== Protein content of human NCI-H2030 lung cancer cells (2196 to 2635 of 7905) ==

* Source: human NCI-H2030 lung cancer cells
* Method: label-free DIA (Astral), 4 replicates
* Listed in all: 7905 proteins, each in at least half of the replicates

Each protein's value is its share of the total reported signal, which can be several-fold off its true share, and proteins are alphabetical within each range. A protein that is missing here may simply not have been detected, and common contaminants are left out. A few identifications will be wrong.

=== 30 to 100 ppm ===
AAGAB (Alpha- and gamma-adaptin-binding protein p34) [Q6PD74]; ABHD16A (Phosphatidylserine lipase ABHD16A) [O95870]; ACOX1 (Peroxisomal acyl-coenzyme A oxidase 1) [Q15067]; ACTR10 (Actin-related protein 10) [Q9NZ32]; ADD2 (Beta-adducin) [P35612]; ADGRE5 (Adhesion G protein-coupled receptor E5) [P48960]; ADI1 (Acireductone dioxygenase) [Q9BV57]; AGL (Glycogen debranching enzyme) [P35573]; AGTRAP (Type-1 angiotensin II receptor-associated protein) [Q6RW13]; AKAP13 (A-kinase anchor protein 13) [Q12802]; AKAP8 (A-kinase anchor protein 8) [O43823]; AKT1 (RAC-alpha serine/threonine-protein kinase) [P31749]; ALG1 (Chitobiosyldiphosphodolichol beta-mannosyltransferase) [Q9BT22]; ARFGEF2 (Brefeldin A-inhibited guanine nucleotide-exchange protein 2) [Q9Y6D5]; ARHGAP17 (Rho GTPase-activating protein 17) [Q68EM7]; ARL2 (ADP-ribosylation factor-like protein 2) [P36404]; ARMCX3 (Armadillo repeat-containing X-linked protein 3) [Q9UH62]; ARPP19 (cAMP-regulated phosphoprotein 19) [P56211]; ASL (Argininosuccinate lyase) [P04424]; ATAD1 (Outer mitochondrial transmembrane helix translocase) [Q8NBU5]; ATP6V0A1 (V-type proton ATPase 116 kDa subunit a 1) [Q93050]; ATP6V0D1 (V-type proton ATPase subunit d 1) [P61421]; ATP6V1D (V-type proton ATPase subunit D) [Q9Y5K8]; ATP6V1E1 (V-type proton ATPase subunit E 1) [P36543]; ATRX (Transcriptional regulator ATRX) [P46100]; ATXN3 (Ataxin-3) [P54252]; AUP1 (Lipid droplet-regulating VLDL assembly factor AUP1) [Q9Y679].
BCAM (Basal cell adhesion molecule) [P50895]; BET1 (BET1 homolog) [O15155]; BOLA3 (BolA-like protein 3) [Q53S33]; BRI3BP (BRI3-binding protein) [Q8WY22]; BTAF1 (TATA-binding protein-associated factor 172) [O14981]; CAPN2 (Calpain-2 catalytic subunit) [P17655]; CARS1 (Cysteine--tRNA ligase, cytoplasmic) [P49589]; CASP8 (Caspase-8) [Q14790]; CBS (Cystathionine beta-synthase) [P35520]; CBX6 (Chromobox protein homolog 6) [O95503]; CCDC43 (Coiled-coil domain-containing protein 43) [Q96MW1]; CCDC50 (Coiled-coil domain-containing protein 50) [Q8IVM0]; CD276 (CD276 antigen) [Q5ZPR3]; CD63 (CD63 antigen) [P08962]; CDC20 (Cell division cycle protein 20 homolog) [Q12834]; CDK7 (Cyclin-dependent kinase 7) [P50613]; CDKN2A (Tumor suppressor ARF) [Q8N726]; CEBPB (CCAAT/enhancer-binding protein beta) [P17676]; CEP55 (Centrosomal protein of 55 kDa) [Q53EZ4]; CHAF1B (Chromatin assembly factor 1 subunit B) [Q13112]; CHCHD6 (MICOS complex subunit MIC25) [Q9BRQ6]; CHEK2 (Serine/threonine-protein kinase Chk2) [O96017]; CHERP (Calcium homeostasis endoplasmic reticulum protein) [Q8IWX8]; CHM (Rab proteins geranylgeranyltransferase component A 1) [P24386]; CISD2 (CDGSH iron-sulfur domain-containing protein 2) [Q8N5K1]; CKS1B (Cyclin-dependent kinases regulatory subunit 1) [P61024]; CLN6 (Ceroid-lipofuscinosis neuronal protein 6) [Q9NWW5].
CLPX (ATP-dependent clpX-like chaperone, mitochondrial) [O76031]; CMIP (C-Maf-inducing protein) [Q8IY22]; CNOT1 (CCR4-NOT transcription complex subunit 1) [A5YKK6]; CNOT10 (CCR4-NOT transcription complex subunit 10) [Q9H9A5]; COG5 (Conserved oligomeric Golgi complex subunit 5) [Q9UP83]; COQ9 (Ubiquinone biosynthesis protein COQ9, mitochondrial) [O75208]; CORO7 (Coronin-7) [P57737]; COX15 (Heme A synthase COX15) [Q7KZN9]; COX7A2L (Cytochrome c oxidase subunit 7A2-like, mitochondrial) [O14548]; COX7C (Cytochrome c oxidase subunit 7C, mitochondrial) [P15954]; CPOX (Oxygen-dependent coproporphyrinogen-III oxidase, mitochondrial) [P36551]; CRLF3 (Cytokine receptor-like factor 3) [Q8IUI8]; CSNK2A1 (Casein kinase II subunit alpha) [P68400]; CSTF2T (Cleavage stimulation factor subunit 2 tau variant) [Q9H0L4]; CTBP1 (C-terminal-binding protein 1) [Q13363]; CTR9 (RNA polymerase-associated protein CTR9 homolog) [Q6PD62]; CTSC (Dipeptidyl peptidase 1) [P53634]; CWC22 (Pre-mRNA-splicing factor CWC22 homolog) [Q9HCG8]; DAP (Death-associated protein 1) [P51397]; DCAF13 (DDB1- and CUL4-associated factor 13) [Q9NV06]; DCP1A (mRNA-decapping enzyme 1A) [Q9NPI6]; DCXR (L-xylulose reductase) [Q7Z4W1]; DDRGK1 (DDRGK domain-containing protein 1) [Q96HY6]; DDX10 (Probable ATP-dependent RNA helicase DDX10) [Q13206]; DDX41 (Probable ATP-dependent RNA helicase DDX41) [Q9UJV9]; DDX50 (ATP-dependent RNA helicase DDX50) [Q9BQ39]; DDX54 (ATP-dependent RNA helicase DDX54) [Q8TDD1].
DHFR (Dihydrofolate reductase) [P00374]; DHRS1 (Dehydrogenase/reductase SDR family member 1) [Q96LJ7]; DHX16 (Pre-mRNA-splicing factor ATP-dependent RNA helicase DHX16) [O60231]; DHX36 (ATP-dependent DNA/RNA helicase DHX36) [Q9H2U1]; DHX38 (Pre-mRNA-splicing factor ATP-dependent RNA helicase PRP16) [Q92620]; DHX57 (Putative ATP-dependent RNA helicase DHX57) [Q6P158]; DIS3 (Exosome complex exonuclease RRP44) [Q9Y2L1]; DLG5 (Disks large homolog 5) [Q8TDM6]; DMAC2 (Distal membrane-arm assembly complex protein 2) [Q9NW81]; DNAAF5 (Dynein axonemal assembly factor 5) [Q86Y56]; DNAJB12 (DnaJ homolog subfamily B member 12) [Q9NXW2]; DNAJC17 (DnaJ homolog subfamily C member 17) [Q9NVM6]; DNAJC5 (DnaJ homolog subfamily C member 5) [Q9H3Z4]; DNTTIP2 (Deoxynucleotidyltransferase terminal-interacting protein 2) [Q5QJE6]; DPYSL5 (Dihydropyrimidinase-related protein 5) [Q9BPU6]; DRAP1 (Dr1-associated corepressor) [Q14919]; DST (Dystonin) [Q03001]; DYNLT3 (Dynein light chain Tctex-type 3) [P51808]; EGFR (Epidermal growth factor receptor) [P00533]; EIF2B5 (Translation initiation factor eIF2B subunit epsilon) [Q13144]; EIF4G3 (Eukaryotic translation initiation factor 4 gamma 3) [O43432]; ELAC2 (Zinc phosphodiesterase ELAC protein 2) [Q9BQ52]; EMC1 (ER membrane protein complex subunit 1) [Q8N766]; EMC2 (ER membrane protein complex subunit 2) [Q15006]; ENSA (Alpha-endosulfine) [O43768]; EPHA2 (Ephrin type-A receptor 2) [P29317]; EPN1 (Epsin-1) [Q9Y6I3].
EPS15L1 (Epidermal growth factor receptor substrate 15-like 1) [Q9UBC2]; ERGIC1 (Endoplasmic reticulum-Golgi intermediate compartment protein 1) [Q969X5]; ERI1 (3'-5' exoribonuclease 1) [Q8IV48]; EXOC4 (Exocyst complex component 4) [Q96A65]; EXOC6B (Exocyst complex component 6B) [Q9Y2D4]; EXOSC8 (Exosome complex component RRP43) [Q96B26]; FAM114A2 (Protein FAM114A2) [Q9NRY5]; FAM32A (Protein FAM32A) [Q9Y421]; FBXO22 (F-box only protein 22) [Q8NEZ5]; FCF1 (rRNA-processing protein FCF1 homolog) [Q9Y324]; FDXR (NADPH:adrenodoxin oxidoreductase, mitochondrial) [P22570]; FHIP2A (FHF complex subunit HOOK interacting protein 2A) [Q5W0V3]; FHL2 (Four and a half LIM domains protein 2) [Q14192]; FIS1 (Mitochondrial fission 1 protein) [Q9Y3D6]; FKBP5 (Peptidyl-prolyl cis-trans isomerase FKBP5) [Q13451]; FKBP9 (Peptidyl-prolyl cis-trans isomerase FKBP9) [O95302]; FLYWCH2 (FLYWCH family member 2) [Q96CP2]; FNDC3B (Fibronectin type III domain-containing protein 3B) [Q53EP0]; FTL (Ferritin light chain) [P02792]; GAA (Lysosomal alpha-glucosidase) [P10253]; GADD45GIP1 (Large ribosomal subunit protein mL64) [Q8TAE8]; GALNT11 (Polypeptide N-acetylgalactosaminyltransferase 11) [Q8NCW6]; GDAP1 (Ganglioside-induced differentiation-associated protein 1) [Q8TB36]; GEMIN2 (Gem-associated protein 2) [O14893]; GEMIN4 (Gem-associated protein 4) [P57678]; GFM1 (Elongation factor G, mitochondrial) [Q96RP9]; GIGYF2 (GRB10-interacting GYF protein 2) [Q6Y7W6].
GIPC1 (PDZ domain-containing protein GIPC1) [O14908]; GMPPA (Mannose-1-phosphate guanylyltransferase regulatory subunit alpha) [Q96IJ6]; GOLT1B (Vesicle transport protein GOT1B) [Q9Y3E0]; GPAT3 (Glycerol-3-phosphate acyltransferase 3) [Q53EU6]; GSTZ1 (Maleylacetoacetate isomerase) [O43708]; GTF2E2 (Transcription initiation factor IIE subunit beta) [P29084]; GTF3C4 (General transcription factor 3C polypeptide 4) [Q9UKN8]; H2BC12L (Histone H2B type F-S) [P57053]; HAGH (Hydroxyacylglutathione hydrolase, mitochondrial) [Q16775]; HAX1 (HCLS1-associated protein X-1) [O00165]; HDDC2 (5'-deoxynucleotidase HDDC2) [Q7Z4H3]; HINT2 (Adenosine 5'-monophosphoramidase HINT2) [Q9BX68]; HMBS (Porphobilinogen deaminase) [P08397]; HMCES (Abasic site processing protein HMCES) [Q96FZ2]; HNRNPCL1/HNRNPCL3/HNRNPCL4 (Heterogeneous nuclear ribonucleoprotein C-like 1) [O60812]; HS1BP3 (HCLS1-binding protein 3) [Q53T59]; HSDL2 (Hydroxysteroid dehydrogenase-like protein 2) [Q6YN16]; IDH3G (Isocitrate dehydrogenase [NAD] subunit gamma, mitochondrial) [P51553]; IDI1 (Isopentenyl-diphosphate Delta-isomerase 1) [Q13907]; IFT27 (Intraflagellar transport protein 27 homolog) [Q9BW83]; IK (Protein Red) [Q13123]; IKBIP (Inhibitor of nuclear factor kappa-B kinase-interacting protein) [Q70UQ0]; IMP3 (U3 small nucleolar ribonucleoprotein protein IMP3) [Q9NV31]; INTS3 (Integrator complex subunit 3) [Q68E01]; IRF2BP1 (Interferon regulatory factor 2-binding protein 1) [Q8IU81]; ISG20 (Interferon-stimulated gene 20 kDa protein) [Q96AZ6]; ITCH (E3 ubiquitin-protein ligase Itchy homolog) [Q96J02].
ITGA2 (Integrin alpha-2) [P17301]; ITGA6 (Integrin alpha-6) [P23229]; ITGAV (Integrin alpha-V) [P06756]; IWS1 (Protein IWS1 homolog) [Q96ST2]; KANK2 (KN motif and ankyrin repeat domain-containing protein 2) [Q63ZY3]; KIAA1143 (Uncharacterized protein KIAA1143) [Q96AT1]; KIF21A (Kinesin-like protein KIF21A) [Q7Z4S6]; KIF23 (Kinesin-like protein KIF23) [Q02241]; KIF4A (Chromosome-associated kinesin KIF4A) [O95239]; KIFC1 (Kinesin-like protein KIFC1) [Q9BW19]; KLC2 (Kinesin light chain 2) [Q9H0B6]; KLHDC4 (Kelch domain-containing protein 4) [Q8TBB5]; KPNA1 (Importin subunit alpha-5) [P52294]; KPNA6 (Importin subunit alpha-7) [O60684]; L3HYPDH (Trans-3-hydroxy-L-proline dehydratase) [Q96EM0]; LAGE3 (EKC/KEOPS complex subunit LAGE3) [Q14657]; LAMTOR4 (Ragulator complex protein LAMTOR4) [Q0VGL1]; LARP4 (La-related protein 4) [Q71RC2]; LAS1L (Ribosomal biogenesis protein LAS1L) [Q9Y4W2]; LIG3 (DNA ligase 3) [P49916]; LIN7C (Protein lin-7 homolog C) [Q9NUP9]; LNPEP (Leucyl-cystinyl aminopeptidase) [Q9UIQ6]; LRATD2 (Protein LRATD2) [Q96KN1]; LRBA (Lipopolysaccharide-responsive and beige-like anchor protein) [P50851]; LRRFIP1 (Leucine-rich repeat flightless-interacting protein 1) [Q32MZ4]; LRRFIP2 (Leucine-rich repeat flightless-interacting protein 2) [Q9Y608]; LSM12 (Protein LSM12) [Q3MHD2].
LSM3 (U6 snRNA-associated Sm-like protein LSm3) [P62310]; MAIP1 (m-AAA protease-interacting protein 1, mitochondrial) [Q8WWC4]; MAK16 (Protein MAK16 homolog) [Q9BXY0]; MAN2B1 (Lysosomal alpha-mannosidase) [O00754]; MAP2K3 (Dual specificity mitogen-activated protein kinase kinase 3) [P46734]; MAP7D1 (MAP7 domain-containing protein 1) [Q3KQU3]; MAPK3 (Mitogen-activated protein kinase 3) [P27361]; MARCHF5 (E3 ubiquitin-protein ligase MARCHF5) [Q9NX47]; MARCKSL1 (MARCKS-related protein) [P49006]; MED6 (Mediator of RNA polymerase II transcription subunit 6) [O75586]; METTL5 (rRNA N(6)-adenosine-methyltransferase METTL5) [Q9NRN9]; MIA3 (Transport and Golgi organization protein 1 homolog) [Q5JRA6]; MLEC (Malectin) [Q14165]; MLLT11 (Protein AF1q) [Q13015]; MNAT1 (CDK-activating kinase assembly factor MAT1) [P51948]; MPDU1 (Mannose-P-dolichol utilization defect 1 protein) [O75352]; MPRIP (Myosin phosphatase Rho-interacting protein) [Q6WCQ1]; MRE11 (Double-strand break repair protein MRE11) [P49959]; MRPL17 (Large ribosomal subunit protein bL17m) [Q9NRX2]; MRPL18 (Large ribosomal subunit protein uL18m) [Q9H0U6]; MRPL2 (Large ribosomal subunit protein uL2m) [Q5T653]; MRPL20 (Large ribosomal subunit protein bL20m) [Q9BYC9]; MRPL21 (Large ribosomal subunit protein bL21m) [Q7Z2W9]; MRPL23 (Large ribosomal subunit protein uL23m) [Q16540]; MRPL28 (Large ribosomal subunit protein bL28m) [Q13084]; MRPL3 (Large ribosomal subunit protein uL3m) [P09001]; MRPL37 (Large ribosomal subunit protein mL37) [Q9BZE1].
MRPL4 (Large ribosomal subunit protein uL4m) [Q9BYD3]; MRPL41 (Large ribosomal subunit protein mL41) [Q8IXM3]; MRPL45 (Large ribosomal subunit protein mL45) [Q9BRJ2]; MRPL46 (Large ribosomal subunit protein mL46) [Q9H2W6]; MRPL47 (Large ribosomal subunit protein uL29m) [Q9HD33]; MRPL53 (Large ribosomal subunit protein mL53) [Q96EL3]; MRPS11 (Small ribosomal subunit protein uS11m) [P82912]; MRPS14 (Small ribosomal subunit protein uS14m) [O60783]; MRPS16 (Small ribosomal subunit protein bS16m) [Q9Y3D3]; MRPS18C (Small ribosomal subunit protein bS18m) [Q9Y3D5]; MRPS2 (Small ribosomal subunit protein uS2m) [Q9Y399]; MRPS23 (Small ribosomal subunit protein mS23) [Q9Y3D9]; MRPS24 (Small ribosomal subunit protein uS3m) [Q96EL2]; MRPS34 (Small ribosomal subunit protein mS34) [P82930]; MRPS6 (Small ribosomal subunit protein bS6m) [P82932]; MT-ND2 (NADH-ubiquinone oxidoreductase chain 2) [P03891]; MTOR (Serine/threonine-protein kinase mTOR) [P42345]; MTPN (Myotrophin) [P58546]; MTX2 (Metaxin-2) [O75431]; MYCBP2 (E3 ubiquitin-protein ligase MYCBP2) [O75592]; NACA4P (Putative nascent polypeptide-associated complex subunit alpha-like protein) [Q9BZK3]; NDC80 (Kinetochore protein NDC80 homolog) [O14777]; NDUFB5 (NADH dehydrogenase [ubiquinone] 1 beta subcomplex subunit 5, mitochondrial) [O43674]; NDUFS1 (NADH-ubiquinone oxidoreductase 75 kDa subunit, mitochondrial) [P28331]; NDUFS4 (NADH dehydrogenase [ubiquinone] iron-sulfur protein 4, mitochondrial) [O43181]; NELFB (Negative elongation factor B) [Q8WX92]; NELFCD (Negative elongation factor C/D) [Q8IXH7].
NOB1 (RNA-binding protein NOB1) [Q9ULX3]; NOL11 (Nucleolar protein 11) [Q9H8H0]; NOL3 (Nucleolar protein 3) [O60936]; NOL6 (Nucleolar protein 6) [Q9H6R4]; NOP14 (Nucleolar protein 14) [P78316]; NOP53 (Ribosome biogenesis protein NOP53) [Q9NZM5]; NQO1 (NAD(P)H dehydrogenase [quinone] 1) [P15559]; NRM (Nurim) [Q8IXM6]; NUCB2 (Nucleobindin-2) [P80303]; NUDT11/NUDT4/NUDT10/… (Diphosphoinositol polyphosphate phosphohydrolase 3-beta) [Q96G61]; NUDT14 (Uridine diphosphate glucose pyrophosphatase NUDT14) [O95848]; NUDT16L1 (Tudor-interacting repair regulator protein) [Q9BRJ7]; NUF2 (Kinetochore protein Nuf2) [Q9BZD4]; NUMBL (Numb-like protein) [Q9Y6R0]; NUP214 (Nuclear pore complex protein Nup214) [P35658]; NUP58 (Nucleoporin p58/p45) [Q9BVL2]; NUP88 (Nuclear pore complex protein Nup88) [Q99567]; NXF1 (Nuclear RNA export factor 1) [Q9UBU9]; OGA (Protein O-GlcNAcase) [O60502]; OPA3 (Optic atrophy 3 protein) [Q9H6K4]; OPTN (Optineurin) [Q96CV9]; ORC3 (Origin recognition complex subunit 3) [Q9UBD5]; OTUD6B (Deubiquitinase OTUD6B) [Q8N6M0]; OXSR1 (Serine/threonine-protein kinase OSR1) [O95747]; P4HA2 (Prolyl 4-hydroxylase subunit alpha-2) [O15460]; PACSIN3 (Protein kinase C and casein kinase substrate in neurons protein 3) [Q9UKS6]; PAF1 (RNA polymerase II-associated factor 1 homolog) [Q8N7H5].
PAK4 (Serine/threonine-protein kinase PAK 4) [O96013]; PCLAF (PCNA-associated factor) [Q15004]; PCYT2 (Ethanolamine-phosphate cytidylyltransferase) [Q99447]; PDLIM7 (PDZ and LIM domain protein 7) [Q9NR12]; PDS5B (Sister chromatid cohesion protein PDS5 homolog B) [Q9NTI5]; PFKFB3 (6-phosphofructo-2-kinase/fructose-2,6-bisphosphatase 3) [Q16875]; PGP (Glycerol-3-phosphate phosphatase) [A6NDG6]; PHAX (Phosphorylated adapter RNA export protein) [Q9H814]; PHF6 (PHD finger protein 6) [Q8IWS0]; PHIP (PH-interacting protein) [Q8WWQ0]; PIGS (GPI-anchor transamidase component PIGS) [Q96S52]; PIP4K2C (Phosphatidylinositol 5-phosphate 4-kinase type-2 gamma) [Q8TBX8]; PLA2G4A (Cytosolic phospholipase A2) [P47712]; PLAA (Phospholipase A-2-activating protein) [Q9Y263]; PMM2 (Phosphomannomutase 2) [O15305]; POLDIP3 (Polymerase delta-interacting protein 3) [Q9BY77]; POLR1C (DNA-directed RNA polymerases I and III subunit RPAC1) [O15160]; PPIH (Peptidyl-prolyl cis-trans isomerase H) [O43447]; PPIL4 (Peptidyl-prolyl cis-trans isomerase-like 4) [Q8WUA2]; PPP1R11 (E3 ubiquitin-protein ligase PPP1R11) [O60927]; PPP1R13L (RelA-associated inhibitor) [Q8WUF5]; PPP1R7 (Protein phosphatase 1 regulatory subunit 7) [Q15435]; PPP2R5C (Serine/threonine-protein phosphatase 2A 56 kDa regulatory subunit gamma isoform) [Q13362]; PPP4R3A (Serine/threonine-protein phosphatase 4 regulatory subunit 3A) [Q6IN85]; PPT2 (Lysosomal thioesterase PPT2) [Q9UMR5]; PRC1 (Protein regulator of cytokinesis 1) [O43663]; PRCC (Proline-rich protein PRCC) [Q92733].
PREB (Guanine nucleotide-exchange factor SEC12) [Q9HCU5]; PRKRA (Interferon-inducible double-stranded RNA-dependent protein kinase activator A) [O75569]; PRPSAP2 (Phosphoribosyl pyrophosphate synthase-associated protein 2) [O60256]; PRRC2A (Protein PRRC2A) [P48634]; PRRC2C (Protein PRRC2C) [Q9Y520]; PRXL2A (Peroxiredoxin-like 2A) [Q9BRX8]; PSME3IP1 (PSME3-interacting protein) [Q9GZU8]; PSMG3 (Proteasome assembly chaperone 3) [Q9BT73]; PSPC1 (Paraspeckle component 1) [Q8WXF1]; PTGR2 (Prostaglandin reductase 2) [Q8N8N7]; PTP4A1 (Protein tyrosine phosphatase type IVA 1) [Q93096]; PTPN12 (Tyrosine-protein phosphatase non-receptor type 12) [Q05209]; PTPN23 (Tyrosine-protein phosphatase non-receptor type 23) [Q9H3S7]; PTRHD1 (Putative peptidyl-tRNA hydrolase PTRHD1) [Q6GMV3]; QDPR (Dihydropteridine reductase) [P09417]; QRICH1 (Transcriptional regulator QRICH1) [Q2TAL8]; RAB22A (Ras-related protein Rab-22A) [Q9UL26]; RAB32 (Ras-related protein Rab-32) [Q13637]; RABGGTA (Geranylgeranyl transferase type-2 subunit alpha) [Q92696]; RABGGTB (Geranylgeranyl transferase type-2 subunit beta) [P53611]; RACGAP1 (Rac GTPase-activating protein 1) [Q9H0H5]; RAVER1 (Ribonucleoprotein PTB-binding 1) [Q8IY67]; RB1 (Retinoblastoma-associated protein) [P06400]; RBM27 (RNA-binding protein 27) [Q9P2N5]; RBM4 (RNA-binding protein 4) [Q9BWF3]; RBX1 (E3 ubiquitin-protein ligase RBX1) [P62877]; RCN2 (Reticulocalbin-2) [Q14257].
RDH13 (Retinol dehydrogenase 13) [Q8NBN7]; RELA (Transcription factor p65) [Q04206]; REPS1 (RalBP1-associated Eps domain-containing protein 1) [Q96D71]; RER1 (Protein RER1) [O15258]; RIN1 (Ras and Rab interactor 1) [Q13671]; RIOX1 (Ribosomal oxygenase 1) [Q9H6W3]; RNF213 (E3 ubiquitin-protein ligase RNF213) [Q63HN8]; RNF40 (E3 ubiquitin-protein ligase BRE1B) [O75150]; ROCK1 (Rho-associated protein kinase 1) [Q13464]; RPP40 (Ribonuclease P protein subunit p40) [O75818]; RPS6KA3 (Ribosomal protein S6 kinase alpha-3) [P51812]; RRP15 (RRP15-like protein) [Q9Y3B9]; RRP1B (Ribosomal RNA processing protein 1 homolog B) [Q14684]; RRP7A (Ribosomal RNA-processing protein 7 homolog A) [Q9Y3A4]; RTF1 (RNA polymerase-associated protein RTF1 homolog) [Q92541]; RTKN (Rhotekin) [Q9BST9]; RUFY1 (RUN and FYVE domain-containing protein 1) [Q96T51]; SAAL1 (Protein SAAL1) [Q96ER3]; SAFB2 (Scaffold attachment factor B2) [Q14151]; SCAMP1 (Secretory carrier-associated membrane protein 1) [O15126]; SCARB2 (Lysosome membrane protein 2) [Q14108]; SCO2 (Protein SCO2 homolog, mitochondrial) [O43819]; SCRIB (Protein scribble homolog) [Q14160]; SEH1L (Nucleoporin SEH1) [Q96EE3]; SEPTIN10 (Septin-10) [Q9P0V9]; SEPTIN8 (Septin-8) [Q92599]; SH3GLB1 (Endophilin-B1) [Q9Y371].
SHPK (Sedoheptulokinase) [Q9UHJ6]; SIPA1 (Signal-induced proliferation-associated protein 1) [Q96FS4]; SLC25A35 (Solute carrier family 25 member 35) [Q3KQZ1]; SLC29A1 (Equilibrative nucleoside transporter 1) [Q99808]; SLC39A14 (Metal cation symporter ZIP14) [Q15043]; SLC4A7 (Sodium bicarbonate cotransporter 3) [Q9Y6M7]; SLC7A1 (High affinity cationic amino acid transporter 1) [P30825]; SMARCE1 (SWI/SNF-related matrix-associated actin-dependent regulator of chromatin subfamily E member 1) [Q969G3]; SNF8 (Vacuolar-sorting protein SNF8) [Q96H20]; SNX5 (Sorting nexin-5) [Q9Y5X3]; SNX9 (Sorting nexin-9) [Q9Y5X1]; SPAG5 (Sperm-associated antigen 5) [Q96R06]; SPC24 (Kinetochore protein Spc24) [Q8NBT2]; SPRYD4 (SPRY domain-containing protein 4) [Q8WW59]; SPTLC2 (Serine palmitoyltransferase 2) [O15270]; SRP19 (Signal recognition particle 19 kDa protein) [P09132]; SRP68 (Signal recognition particle subunit SRP68) [Q9UHB9]; SSU72 (RNA polymerase II subunit A C-terminal domain phosphatase SSU72) [Q9NP77]; STAG2 (Cohesin subunit SA-2) [Q8N3U4]; STAM2 (Signal transducing adapter molecule 2) [O75886]; STAU2 (Double-stranded RNA-binding protein Staufen homolog 2) [Q9NUL3]; STK24 (Serine/threonine-protein kinase 24) [Q9Y6E0]; STK4 (Serine/threonine-protein kinase 4) [Q13043]; STT3B (Dolichyl-diphosphooligosaccharide--protein glycosyltransferase subunit STT3B) [Q8TCJ2]; STX12 (Syntaxin-12) [Q86Y82]; STX4 (Syntaxin-4) [Q12846]; SUN1 (SUN domain-containing protein 1) [O94901].
SUPT6H (Transcription elongation factor SPT6) [Q7KZ85]; TATDN1 (Deoxyribonuclease TATDN1) [Q6P1N9]; TBCE (Tubulin-specific chaperone E) [Q15813]; TBL1XR1 (F-box-like/WD repeat-containing protein TBL1XR1) [Q9BZK7]; TCEAL1 (Transcription elongation factor A protein-like 1) [Q15170]; TCEAL4 (Transcription elongation factor A protein-like 4) [Q96EI5]; TDP2 (Tyrosyl-DNA phosphodiesterase 2) [O95551]; THBS1 (Thrombospondin-1) [P07996]; THOC2 (THO complex subunit 2) [Q8NI27]; THOC3 (THO complex subunit 3) [Q96J01]; THOC6 (THO complex subunit 6) [Q86W42]; THYN1 (Thymocyte nuclear protein 1) [Q9P016]; TIPIN (TIMELESS-interacting protein) [Q9BVW5]; TKFC (Triokinase/FMN cyclase) [Q3LXA3]; TM7SF2 (Delta(14)-sterol reductase TM7SF2) [O76062]; TMEM167A (Protein kish-A) [Q8TBQ9]; TMEM230 (Transmembrane protein 230) [Q96A57]; TMEM70 (Transmembrane protein 70, mitochondrial) [Q9BUB7]; TMX3 (Protein disulfide-isomerase TMX3) [Q96JJ7]; TNKS1BP1 (182 kDa tankyrase-1-binding protein) [Q9C0C2]; TNPO2 (Transportin-2) [O14787]; TOM1 (Target of Myb1 membrane trafficking protein) [O60784]; TOR1AIP1 (Torsin-1A-interacting protein 1) [Q5JTV8]; TP53I3 (Quinone oxidoreductase PIG3) [Q53FA7]; TPMT (Thiopurine S-methyltransferase) [P51580]; TRIM16 (Tripartite motif-containing protein 16) [O95361]; TRIM5 (Tripartite motif-containing protein 5) [Q9C035].
TRIP11 (Thyroid receptor-interacting protein 11) [Q15643]; TRMT61A (tRNA (adenine(58)-N(1))-methyltransferase catalytic subunit TRMT61A) [Q96FX7]; TTI1 (TELO2-interacting protein 1 homolog) [O43156]; TUBAL3 (Tubulin alpha chain-like 3) [A6NHL2]; TUBGCP2 (Gamma-tubulin complex component 2) [Q9BSJ2]; UACA (Uveal autoantigen with coiled-coil domains and ankyrin repeats) [Q9BZF9]; UBE2O ((E3-independent) E2 ubiquitin-conjugating enzyme) [Q9C0C9]; UBL4A (Ubiquitin-like protein 4A) [P11441]; UCK2 (Uridine-cytidine kinase 2) [Q9BZX2]; UHRF1 (E3 ubiquitin-protein ligase UHRF1) [Q96T88]; UQCC1 (Ubiquinol-cytochrome c reductase complex assembly factor 1) [Q9NVA1]; USP15 (Ubiquitin carboxyl-terminal hydrolase 15) [Q9Y4E8]; USP9X (Ubiquitin carboxyl-terminal hydrolase 9X) [Q93008]; UTP14A (U3 small nucleolar RNA-associated protein 14 homolog A) [Q9BVJ6]; UTP20 (Small subunit processome component 20 homolog) [O75691]; UTP4 (U3 small nucleolar RNA-associated protein 4 homolog) [Q969X6]; VAMP7 (Vesicle-associated membrane protein 7) [P51809]; VPS45 (Vacuolar protein sorting-associated protein 45) [Q9NRW7]; VTI1B (Vesicle transport through interaction with t-SNAREs homolog 1B) [Q9UEU0]; VWA8 (von Willebrand factor A domain-containing protein 8) [A3KMH1]; WAPL (Wings apart-like protein homolog) [Q7Z5K2]; WASF2 (Actin-binding protein WASF2) [Q9Y6W5]; WDR3 (WD repeat-containing protein 3) [Q9UNX4]; WDR36 (WD repeat-containing protein 36) [Q8NI36]; WWC3 (Protein WWC3) [Q9ULE0]; XPO6 (Exportin-6) [Q96QU8]; XPO7 (Exportin-7) [Q9UIA9].
XPOT (Exportin-T) [O43592]; XRCC1 (DNA repair protein XRCC1) [P18887]; YIPF4 (Protein YIPF4) [Q9BSR8]; YME1L1 (ATP-dependent zinc metalloprotease YME1L1) [Q96TA2]; YTHDF1 (YTH domain-containing family protein 1) [Q9BYJ9]; ZC3H7A (Zinc finger CCCH domain-containing protein 7A) [Q8IWR0]; ZGPAT (Zinc finger CCCH-type with G patch domain-containing protein) [Q8N5A5]; ZNF326 (DBIRD complex subunit ZNF326) [Q5BKZ1].